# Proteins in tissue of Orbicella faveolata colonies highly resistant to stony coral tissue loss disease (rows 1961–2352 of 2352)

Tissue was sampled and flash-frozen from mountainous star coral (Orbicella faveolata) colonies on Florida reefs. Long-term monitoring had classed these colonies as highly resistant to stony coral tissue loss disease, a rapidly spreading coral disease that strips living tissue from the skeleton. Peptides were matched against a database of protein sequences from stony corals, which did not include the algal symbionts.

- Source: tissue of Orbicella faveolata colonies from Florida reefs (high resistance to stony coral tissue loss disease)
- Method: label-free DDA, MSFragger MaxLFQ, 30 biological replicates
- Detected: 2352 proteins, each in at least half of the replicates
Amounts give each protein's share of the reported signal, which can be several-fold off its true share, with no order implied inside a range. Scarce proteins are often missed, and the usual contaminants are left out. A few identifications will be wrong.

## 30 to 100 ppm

| gene or accession | description |
| --- | --- |
| PFX13792.1 | Trypsin-1 |
| PFX15912.1 | Derlin-1 |
| PFX19113.1 | Protein |
| PFX21113.1 | Ribose-5-phosphate |
| RMX45705.1 | hypothetical |
| XP_020600515.1 | histidine N-acetyltransferase-like |
| XP_020601006.1 | uncharacterized protein LOC110040151 |
| XP_020601163.1 | piwi-like protein 1 |
| XP_020601960.1 | protein phosphatase 1 regulatory subunit 12A-like isoform X1 |
| XP_020602851.1 | phosphatidylinositide phosphatase SAC1-like |
| XP_020603037.1 | uncharacterized protein LOC110042044 isoform X2 |
| XP_020603138.1 | glycerate kinase-like |
| XP_020603210.1 | alanine aminotransferase 2-like isoform X1 |
| XP_020603301.1 | importin-5-like |
| XP_020603879.1 | uncharacterized protein LOC110042838 |
| XP_020604034.1 | procollagen galactosyltransferase 1-like |
| XP_020604126.1 | arf-GAP with Rho-GAP domain, ANK repeat and PH domain-containing protein 1-like isoform X1 |
| XP_020604439.1 | dimethylglycine dehydrogenase, mitochondrial-like |
| XP_020605014.1 | FAS-associated factor 2-like |
| XP_020605574.1 | uncharacterized methyltransferase-like C25B8.10 |
| XP_020605587.1 | protein OSCP1-like |
| XP_020605616.1 | neuropilin-2-like |
| XP_020605893.1 | NAD-dependent protein deacetylase sirtuin-2-like |
| XP_020606053.1 | pre-mRNA-processing factor 40 homolog A-like |
| XP_020606441.1 | pericentriolar material 1 protein-like isoform X1 |
| XP_020606452.1 | uncharacterized protein LOC110045194 |
| XP_020606790.1 | early endosome antigen 1-like |
| XP_020606926.1 | glucosylceramidase-like |
| XP_020607236.1 | malignant fibrous histiocytoma-amplified sequence 1 homolog |
| XP_020607453.1 | gamma-glutamyl peptidase 3-like |
| XP_020607586.1 | uncharacterized protein LOC110046239 |
| XP_020607975.1 | phospholipid-transporting ATPase IB-like isoform X1 |
| XP_020607998.1 | metalloproteinase inhibitor 3-like |
| XP_020608204.1 | wolframin-like |
| XP_020608250.1 | chymotrypsinogen B-like |
| XP_020608374.1 | uncharacterized protein LOC110047004 |
| XP_020608508.1 | MAM and LDL-receptor class A domain-containing protein 1-like |
| XP_020608853.1 | basement membrane-specific heparan sulfate proteoglycan core protein-like |
| XP_020609351.1 | double-stranded RNA-specific editase 1-like |
| XP_020609479.1 | uncharacterized protein LOC110048052 isoform X2 |
| XP_020609691.1 | lysine-specific demethylase 8-like |
| XP_020610036.1 | exportin-7-like |
| XP_020610323.1 | myelin expression factor 2-like |
| XP_020611097.1 | phosphatidylinositol 3,4,5-trisphosphate 5-phosphatase 2A-like |
| XP_020611625.1 | collagen alpha-6(VI) chain-like |
| XP_020611745.1 | E3 ubiquitin-protein ligase CBL-B-B-like |
| XP_020611803.1 | uncharacterized protein LOC110050238 |
| XP_020611924.1 | caltractin-like |
| XP_020612829.1 | D-arabinitol dehydrogenase 1-like |
| XP_020612972.1 | neuropilin-2-like |
| XP_020613024.1 | uncharacterized protein LOC110051333 isoform X1 |
| XP_020613072.1 | uncharacterized protein LOC110051376 |
| XP_020613170.1 | sushi, von Willebrand factor type A, EGF and pentraxin domain-containing protein 1-like |
| XP_020613843.1 | carboxypeptidase D-like |
| XP_020613859.1 | neural Wiskott-Aldrich syndrome protein-like |
| XP_020614056.1 | synaptic vesicle membrane protein VAT-1 homolog |
| XP_020614437.1 | beta-glucuronidase-like |
| XP_020614462.1 | ribokinase-like |
| XP_020614733.1 | sacsin-like, partial |
| XP_020614783.1 | trichohyalin-like |
| XP_020614886.1 | glutathione synthetase-like |
| XP_020615260.1 | aminoacyl tRNA synthase complex-interacting multifunctional protein 1-like |
| XP_020615400.1 | lambda-crystallin-like |
| XP_020615448.1 | unconventional myosin-Va-like isoform X1 |
| XP_020615502.1 | uncharacterized protein LOC110053592 |
| XP_020616144.1 | alpha-mannosidase 2x-like isoform X1 |
| XP_020616170.1 | WD repeat-containing protein 61-like |
| XP_020616352.1 | prefoldin subunit 5-like |
| XP_020616400.1 | myc box-dependent-interacting protein 1-like isoform X1 |
| XP_020616706.1 | gastric intrinsic factor-like |
| XP_020617195.1 | kinesin heavy chain-like |
| XP_020617346.1 | GMP reductase 2-like |
| XP_020617536.1 | uncharacterized protein LOC110055483 |
| XP_020617713.1 | F-BAR domain only protein 2-like |
| XP_020617883.1 | multidrug resistance-associated protein 1-like |
| XP_020618286.1 | uncharacterized protein LOC110056180 |
| XP_020618473.1 | uncharacterized protein LOC110056348 |
| XP_020618664.1 | ER membrane protein complex subunit 7-like |
| XP_020619014.1 | delta-aminolevulinic acid dehydratase-like |
| XP_020619234.1 | mannosyl-oligosaccharide glucosidase-like |
| XP_020619309.1 | uncharacterized protein LOC110057068 |
| XP_020619382.1 | ribose-phosphate pyrophosphokinase 4-like |
| XP_020619453.1 | CUB and peptidase domain-containing protein 2-like |
| XP_020619455.1 | uncharacterized protein LOC110057214 |
| XP_020619528.1 | uncharacterized protein LOC110057277 |
| XP_020620407.1 | proteasomal ubiquitin receptor ADRM1-like |
| XP_020620648.1 | lipase maturation factor 2-like |
| XP_020621104.1 | 1,2-dihydroxy-3-keto-5-methylthiopentene dioxygenase-like |
| XP_020621298.1 | peroxidasin-like isoform X1 |
| XP_020621910.1 | uncharacterized protein LOC110059541 |
| XP_020622018.1 | serine/arginine repetitive matrix protein 1-like isoform X1 |
| XP_020622993.1 | aldehyde dehydrogenase family 8 member A1-like |
| XP_020623081.1 | chromobox protein homolog 1-like |
| XP_020623124.1 | trichohyalin-like |
| XP_020623152.1 | uncharacterized protein LOC110060706 isoform X1 |
| XP_020623156.1 | N(G),N(G)-dimethylarginine dimethylaminohydrolase 1-like |
| XP_020623276.1 | stromal cell-derived factor 2-like |
| XP_020623309.1 | general vesicular transport factor p115-like |
| XP_020623529.1 | transmembrane protein 214-B-like |
| XP_020624327.1 | probable D-lactate dehydrogenase, mitochondrial isoform X1 |
| XP_020624392.1 | cytosolic phospholipase A2-like isoform X1 |
| XP_020624436.1 | prolyl endopeptidase-like |
| XP_020624552.1 | epididymal secretory protein E1-like |
| XP_020624836.1 | uncharacterized protein LOC110062308 |
| XP_020624880.1 | ras-like protein 1 |
| XP_020625417.1 | programmed cell death protein 6-like |
| XP_020625584.1 | serine protease 27-like |
| XP_020625864.1 | histone deacetylase complex subunit SAP18-like |
| XP_020625933.1 | sorting nexin-27-like |
| XP_020626144.1 | vacuolar protein-sorting-associated protein 25-like |
| XP_020626181.1 | signal recognition particle 14 kDa protein-like |
| XP_020626354.1 | endothelin-converting enzyme homolog |
| XP_020626392.1 | protein kinase C iota type-like |
| XP_020626451.1 | A disintegrin and metalloproteinase with thrombospondin motifs 6-like |
| XP_020626736.1 | uncharacterized protein LOC110064072 |
| XP_020627150.1 | oncoprotein-induced transcript 3 protein-like isoform X1 |
| XP_020627403.1 | alkaline phosphatase-like isoform X1 |
| XP_020627854.1 | ubiquitin thioesterase OTUB1-like |
| XP_020628129.1 | importin-9-like |
| XP_020628390.1 | NEDD8-activating enzyme E1 regulatory subunit-like |
| XP_020628396.1 | neutrophil cytosol factor 2-like |
| XP_020628678.1 | gelsolin, cytoplasmic-like |
| XP_020629278.1 | acyl-CoA synthetase family member 2, mitochondrial-like |
| XP_020629754.1 | dedicator of cytokinesis protein 7-like |
| XP_020630665.1 | protein DEK-like |
| XP_020631398.1 | serine/threonine-protein kinase TBK1-like isoform X1 |
| XP_020631642.1 | ras-like |
| XP_020631735.1 | trichohyalin-like |
| XP_020631928.1 | uncharacterized protein LOC110068858, partial |
| XP_022802088.1 | eukaryotic translation initiation factor 3 subunit H-like |
| XP_027045178.1 | ubiquitin carboxyl-terminal hydrolase 24-like |
| XP_027051204.1 | copine-8-like |
| XP_029186514.1 | CCR4-NOT transcription complex subunit 1-like isoform X1 |

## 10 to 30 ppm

| id | protein |
| --- | --- |
| ABG02316.1 |  |
| PFX14692.1 |  |
| PFX16030.1 | Glutamine--tRNA |
| PFX20189.1 | Mothers |
| PFX21597.1 | Phosphatidylinositol |
| PFX24369.1 | Leucine-rich |
| PFX28966.1 | Ras-related |
| RMX43106.1 | hypothetical |
| RMX50195.1 | hypothetical |
| RMX51955.1 | hypothetical |
| RMX56223.1 | hypothetical |
| XP_015765865.1 | COP9 signalosome complex subunit 1-like |
| XP_015766769.1 | uncharacterized protein LOC107345552 isoform X2 |
| XP_020600403.1 | E3 ubiquitin-protein ligase HUWE1-like |
| XP_020600849.1 | uncharacterized protein LOC110040005 |
| XP_020601014.1 | serine/threonine-protein kinase mTOR-like |
| XP_020601420.1 | E3 ubiquitin-protein ligase UBR4-like isoform X1 |
| XP_020602070.1 | protein canopy homolog 2-like |
| XP_020602329.1 | low-density lipoprotein receptor-related protein 4-like |
| XP_020602582.1 | uncharacterized protein LOC110041581 |
| XP_020602655.1 | phosphotriesterase-related protein-like isoform X1 |
| XP_020602692.1 | ubiquitin-fold modifier-conjugating enzyme 1 |
| XP_020602818.1 | myosin light polypeptide 6-like |
| XP_020603399.1 | uncharacterized protein LOC110042377 |
| XP_020603702.1 | uncharacterized protein LOC110042677 |
| XP_020603896.1 | beta-parvin-like |
| XP_020603948.1 | membrane-associated guanylate kinase, WW and PDZ domain-containing protein 3-like |
| XP_020603983.1 | calcium-binding mitochondrial carrier protein SCaMC-2-like |
| XP_020604291.1 | uncharacterized protein LOC110043193 |
| XP_020604360.1 | sacsin-like |
| XP_020604456.1 | transmembrane protein 35B-like |
| XP_020604525.1 | nuclear pore complex protein Nup98-Nup96-like |
| XP_020604612.1 | PGAP2-interacting protein-like |
| XP_020604960.1 | transcription factor BTF3 homolog 4-like |
| XP_020605051.1 | uncharacterized protein LOC110043887 isoform X1 |
| XP_020605123.1 | SHC-transforming protein 1-like |
| XP_020605263.1 | uncharacterized protein LOC110044085 |
| XP_020605593.1 | 5'-nucleotidase-like |
| XP_020605704.1 | uncharacterized protein LOC110044490 |
| XP_020606205.1 | ubiquitin carboxyl-terminal hydrolase 47-like |
| XP_020606225.1 | prosaposin-like |
| XP_020606345.1 | dynamin-like 120 kDa protein, mitochondrial |
| XP_020606526.1 | exocyst complex component 8-like isoform X1 |
| XP_020606719.1 | band 4.1-like protein 2 |
| XP_020607130.1 | A disintegrin and metalloproteinase with thrombospondin motifs 18-like |
| XP_020607219.1 | protein farnesyltransferase/geranylgeranyltransferase type-1 subunit alpha-like |
| XP_020607293.1 | 45 kDa calcium-binding protein-like |
| XP_020607311.1 | amyloid beta A4 protein-like |
| XP_020607359.1 | mitochondrial import receptor subunit TOM22 homolog |
| XP_020607492.1 | calcyphosin-like protein |
| XP_020607760.1 | eIF-2-alpha kinase activator |
| XP_020607850.1 | ephrin type-B receptor 1-B-like |
| XP_020607932.1 | metabotropic glutamate receptor 5-like |
| XP_020608099.1 | uncharacterized protein LOC110046740 isoform X1 |
| XP_020608183.1 | receptor-type tyrosine-protein phosphatase delta-like |
| XP_020608203.1 | golgin subfamily A member 7-like |
| XP_020608360.1 | uncharacterized protein LOC110046992, partial |
| XP_020608566.1 | paired amphipathic helix protein Sin3a-like |
| XP_020608649.1 | eukaryotic translation initiation factor 3 subunit E |
| XP_020608670.1 | voltage-dependent calcium channel subunit alpha-2/delta-3-like |
| XP_020608686.1 | hepatocyte growth factor-regulated tyrosine kinase substrate-like |
| XP_020608966.1 | paxillin-like |
| XP_020609058.1 | coiled-coil domain-containing protein 62-like isoform X1 |
| XP_020609281.1 | guanylate-binding protein 7-like |
| XP_020609673.1 | uncharacterized protein LOC110048224 |
| XP_020609797.1 | vacuolar protein sorting-associated protein 53 homolog isoform X1 |
| XP_020609862.1 | tripeptidyl-peptidase 1-like |
| XP_020609905.1 | Bardet-Biedl syndrome 7 protein homolog |
| XP_020610040.1 | signal recognition particle subunit SRP72-like |
| XP_020610161.1 | mitochondrial genome maintenance protein MGM101-like |
| XP_020610415.1 | uncharacterized protein LOC110048990 isoform X1 |
| XP_020610474.1 | tyrosine-protein kinase SYK-like isoform X1 |
| XP_020610694.1 | hemicentin-2-like |
| XP_020610731.1 | uncharacterized protein LOC110049281, partial |
| XP_020610751.1 | thymidine phosphorylase-like |
| XP_020610828.1 | uncharacterized protein LOC110049377 |
| XP_020611025.1 | sorting nexin-7-like |
| XP_020611190.1 | intraflagellar transport protein 122 homolog isoform X2 |
| XP_020611194.1 | stabilin-2-like |
| XP_020611265.1 | integumentary mucin A.1-like |
| XP_020611326.1 | golgin subfamily A member 4-like |
| XP_020611532.1 | integrin alpha-9-like |
| XP_020611608.1 | structural maintenance of chromosomes protein 1A-like isoform X1 |
| XP_020611645.1 | uncharacterized protein LOC110050108 isoform X1 |
| XP_020611827.1 | leucine-rich repeat-containing protein 40-like |
| XP_020611844.1 | phospholipase D3-like |
| XP_020611918.1 | cyclin-G-associated kinase-like |
| XP_020612099.1 | leucine-rich repeat serine/threonine-protein kinase 1-like isoform X1 |
| XP_020612141.1 | uncharacterized protein LOC110050552 |
| XP_020612246.1 | uncharacterized protein LOC110050669 |
| XP_020612389.1 | UDP-glucuronosyltransferase 2B7-like |
| XP_020612973.1 | isopentenyl-diphosphate Delta-isomerase 1-like |
| XP_020613115.1 | acid sphingomyelinase-like phosphodiesterase 3a |
| XP_020613216.1 | atrial natriuretic peptide receptor 1-like |
| XP_020613224.1 | structural maintenance of chromosomes flexible hinge domain-containing protein 1-like |
| XP_020613351.1 | methylthioribose-1-phosphate isomerase-like |
| XP_020613445.1 | COP9 signalosome complex subunit 3-like isoform X1 |
| XP_020613458.1 | flocculation protein FLO11-like |
| XP_020613492.1 | trafficking protein particle complex subunit 8-like |
| XP_020613680.1 | pyridoxal 5'-phosphate synthase subunit SNZERR-like |
| XP_020613716.1 | poly(U)-specific endoribonuclease-B-like |
| XP_020613748.1 | ubiquitin-conjugating enzyme E2 |
| XP_020613864.1 | exportin-2-like, partial |
| XP_020613920.1 | transmembrane emp24 domain-containing protein-like |
| XP_020614188.1 | dehydrogenase/reductase SDR family member 7-like isoform X1 |
| XP_020614232.1 | splicing factor 3A subunit 2-like |
| XP_020614414.1 | developmentally-regulated |
| XP_020614570.1 | cullin-3-like |
| XP_020614582.1 | glycogenin-1-like |
| XP_020614623.1 | ADP-ribosylation factor |
| XP_020614633.1 | neuromodulin-like |
| XP_020614744.1 | sacsin-like |
| XP_020614763.1 | platelet-activating factor acetylhydrolase IB subunit gamma-like |
| XP_020614788.1 | cytochrome P450 3A41-like |
| XP_020615033.1 | protein CDV3 homolog A-like isoform X1 |
| XP_020615068.1 | probable tRNA N6-adenosine threonylcarbamoyltransferase |
| XP_020615485.1 | uncharacterized protein LOC110053577 |
| XP_020615551.1 | meprin A subunit beta-like |
| XP_020615869.1 | collagen alpha-1(II) chain-like |
| XP_020615876.1 | formimidoyltransferase-cyclodeaminase-like |
| XP_020615919.1 | golgin subfamily A member 4-like isoform X1 |
| XP_020616032.1 | nuclear pore complex protein Nup54-like |
| XP_020616069.1 | receptor-type tyrosine-protein phosphatase delta-like |
| XP_020616153.1 | methylmalonyl-CoA mutase, mitochondrial-like |
| XP_020616237.1 | CDK5 regulatory subunit-associated protein 3-like isoform X1 |
| XP_020616305.1 | CAP-Gly domain-containing linker protein 1-like isoform X1 |
| XP_020616346.1 | uncharacterized protein LOC110054305 |
| XP_020616432.1 | kinesin-related protein 1-like |
| XP_020616697.1 | nudix hydrolase 8-like |
| XP_020616712.1 | exocyst complex component 4-like |
| XP_020617350.1 | signal recognition particle receptor subunit alpha-like |
| XP_020617481.1 | protein argonaute-2-like, partial |
| XP_020617545.1 | receptor-type tyrosine-protein phosphatase kappa-like isoform X1 |
| XP_020617669.1 | BTB/POZ domain-containing protein KCTD16-like |
| XP_020618011.1 | uncharacterized protein LOC110055923 isoform X1 |
| XP_020618025.1 | uncharacterized protein LOC110055930 isoform X1 |
| XP_020618063.1 | uncharacterized protein LOC110055966 |
| XP_020618118.1 | sec1 family domain-containing protein 1-like isoform X1 |
| XP_020618215.1 | 26S proteasome non-ATPase regulatory subunit 8-like |
| XP_020618303.1 | poly |
| XP_020618457.1 | uncharacterized protein LOC110056333 |
| XP_020618570.1 | malignant T-cell-amplified sequence 1-like |
| XP_020618617.1 | protein transport protein Sec24A-like |
| XP_020618785.1 | ribonuclease Oy-like isoform X1 |
| XP_020618848.1 | menin-like |
| XP_020618982.1 |  |
| XP_020619149.1 | DELTA-alicitoxin-Pse2b-like |
| XP_020619167.1 | protein O-GlcNAcase-like |
| XP_020619250.1 | EF-hand calcium-binding domain-containing protein 1-like |
| XP_020619314.1 | uncharacterized protein LOC110057072 |
| XP_020619380.1 | methionine aminopeptidase 1-like |
| XP_020619436.1 | N-terminal kinase-like protein |
| XP_020619835.1 | probable protein phosphatase 2C T23F11.1 |
| XP_020620129.1 | dynein heavy chain 5, axonemal-like isoform X1 |
| XP_020620178.1 | intersectin-1-like isoform X1 |
| XP_020620811.1 | CD2-associated protein-like |
| XP_020620934.1 | fibrillin-2-like |
| XP_020621074.1 | uncharacterized protein LOC110058757 |
| XP_020621261.1 | peroxisomal membrane protein 11A-like |
| XP_020621611.1 | dual serine/threonine and tyrosine protein kinase-like isoform X1 |
| XP_020621683.1 | cytochrome P450 27C1-like |
| XP_020621847.1 | constitutive coactivator of PPAR-gamma-like protein 1 homolog isoform X1 |
| XP_020621874.1 | lipoma-preferred partner homolog |
| XP_020622127.1 | stimulator of interferon genes protein-like isoform X1 |
| XP_020622164.1 | uncharacterized protein LOC110059783 isoform X1 |
| XP_020622278.1 | uncharacterized protein LOC110059905 |
| XP_020622311.1 | uncharacterized protein LOC110059938 |
| XP_020622444.1 | acyl-CoA dehydrogenase family member 10-like |
| XP_020622454.1 | UPF0160 protein MYG1, mitochondrial-like |
| XP_020622581.1 | lysine--tRNA ligase-like |
| XP_020622601.1 | apoptotic chromatin condensation inducer in the nucleus-like isoform X1 |
| XP_020622876.1 | translocation protein SEC63 homolog |
| XP_020622899.1 | trifunctional purine biosynthetic protein adenosine-3-like |
| XP_020623135.1 | CD109 antigen-like |
| XP_020623209.1 | FK506-binding protein 2-like |
| XP_020623240.1 | 5'-AMP-activated protein kinase subunit gamma-1-like |
| XP_020623294.1 | serine/threonine-protein kinase 26-like |
| XP_020623297.1 | wiskott-Aldrich syndrome protein family member 3-like |
| XP_020623411.1 | nidogen-1-like isoform X1 |
| XP_020623506.1 | transcription elongation factor A protein 1-like |
| XP_020623777.1 | protein DD3-3-like |
| XP_020623880.1 | CTP synthase 1-like |
| XP_020623922.1 | transcription and mRNA export factor ENY2-like |
| XP_020623982.1 | uncharacterized protein LOC110061487 |
| XP_020624053.1 | galaxin-2-like |
| XP_020624256.1 | BTB/POZ domain-containing protein KCTD15-like |
| XP_020624364.1 | sodium bicarbonate cotransporter 3-like isoform X2 |
| XP_020624506.1 | VPS10 domain-containing receptor SorCS2-like |
| XP_020624509.1 | uncharacterized protein LOC110061976 |
| XP_020624563.1 | uncharacterized protein LOC110062029 |
| XP_020624624.1 | arachidonate 5-lipoxygenase-like |
| XP_020624628.1 | radial spoke head 1 homolog |
| XP_020624673.1 | thimet oligopeptidase-like |
| XP_020624779.1 | probable ATP-dependent RNA helicase DDX4 |
| XP_020624940.1 | HEAT repeat-containing protein 5B-like isoform X1 |
| XP_020625043.1 | uncharacterized protein LOC110062459 |
| XP_020625087.1 | ras suppressor protein 1-like |
| XP_020625107.1 | SNARE-associated protein Snapin-like |
| XP_020625133.1 | arylamine N-acetyltransferase, pineal gland isozyme NAT-3-like |
| XP_020625159.1 | uncharacterized protein LOC110062573 |
| XP_020625304.1 | uncharacterized protein LOC110062698 |
| XP_020625308.1 | uncharacterized protein LOC110062702 |
| XP_020625502.1 | muscle M-line assembly protein unc-89-like |
| XP_020625539.1 | transmembrane protease serine 9-like |
| XP_020626015.1 | uncharacterized protein LOC110063382 |
| XP_020626137.1 | ubiquitin conjugation factor E4 A-like |
| XP_020626180.1 | COMM domain-containing protein 7-like |
| XP_020626206.1 | uncharacterized protein LOC110063547 isoform X1 |
| XP_020626268.1 | TAR DNA-binding protein 43-like |
| XP_020626272.1 | procollagen-lysine,2-oxoglutarate 5-dioxygenase 3-like |
| XP_020626297.1 | amiloride-sensitive amine oxidase [copper-containing]-like |
| XP_020626446.1 | phospholipase A-2-activating protein-like |
| XP_020626598.1 | anoctamin-4-like |
| XP_020626625.1 | phosphoribosyl pyrophosphate synthase-associated protein 2-like |
| XP_020626746.1 | zinc metalloproteinase nas-13-like isoform X1 |
| XP_020627018.1 | uncharacterized protein LOC110064321 |
| XP_020627605.1 | xaa-Pro aminopeptidase 1-like |
| XP_020627612.1 | TNFAIP3-interacting protein 1-like isoform X1 |
| XP_020627653.1 | 1-phosphatidylinositol 4,5-bisphosphate phosphodiesterase beta-1-like, partial |
| XP_020627656.1 | putative N-acetylated-alpha-linked acidic dipeptidase isoform X2 |
| XP_020627772.1 | WASH complex subunit 1-like |
| XP_020628078.1 | sideroflexin-2-like |
| XP_020628215.1 | dipeptidyl peptidase 3-like |
| XP_020628355.1 | nuclear pore complex protein Nup205-like |
| XP_020628360.1 | uncharacterized protein LOC110065551 isoform X1 |
| XP_020628552.1 | retinoic acid receptor RXR-alpha-B-like |
| XP_020628708.1 | phosphorylase b kinase regulatory subunit beta-like |
| XP_020629277.1 | FACT complex subunit SSRP1-like |
| XP_020629351.1 | UPF0676 protein C1494.01-like |
| XP_020629799.1 | uncharacterized protein LOC110066886 |
| XP_020630437.1 | uncharacterized protein LOC110067451 |
| XP_020630642.1 | uncharacterized protein LOC110067639 |
| XP_020630753.1 | coiled-coil domain-containing protein 91-like |
| XP_020630787.1 | E3 ubiquitin-protein ligase rnf213-alpha-like |
| XP_020631050.1 | isoamyl acetate-hydrolyzing esterase 1 homolog |
| XP_020631284.1 | uncharacterized protein LOC110068241 |
| XP_020631482.1 | tetratricopeptide repeat protein 28-like |
| XP_020631609.1 | acyl-CoA dehydrogenase family member 9, mitochondrial-like |
| XP_020631771.1 | rabankyrin-5-like |
| XP_020631994.1 | coadhesin-like, partial |
| XP_020632083.1 | cytochrome P450 4X1-like isoform X1 |
| XP_020632123.1 | dnaJ homolog subfamily C member 7-like |
| XP_020632278.1 | UDP-glucuronosyltransferase 1-5-like |
| XP_020632565.1 | glutamic acid-rich protein-like |
| XP_020632640.1 | cohesin subunit SA-2-like |
| XP_020632741.1 | uncharacterized protein LOC110069557 |
| XP_020632768.1 | interferon regulatory factor 2-binding protein-like |
| XP_020632803.1 | coatomer subunit epsilon-like |
| XP_022791506.1 | leucine-rich repeat flightless-interacting protein 2-like |
| XP_022800562.1 | flotillin-2a-like |
| XP_029190736.1 | eukaryotic translation initiation factor 3 subunit C-like |
| XP_029199091.1 | DNA-directed RNA polymerase II subunit RPB2 |

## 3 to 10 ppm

| gene or accession | description |
| --- | --- |
| XP_020608655.1 | active breakpoint cluster region-related protein-like |
| XP_020611069.1 | adenylosuccinate lyase-like isoform X1 |
| XP_020612289.1 | mitochondrial-processing peptidase subunit alpha-like |
| XP_020617231.1 | putative N-acetylated-alpha-linked acidic dipeptidase |
| XP_020622359.1 | intraflagellar transport protein 172 homolog |
| XP_020626453.1 | E3 ubiquitin-protein ligase LRSAM1-like |
| XP_020627164.1 | LETM1 and EF-hand domain-containing protein 1, mitochondrial-like isoform X1 |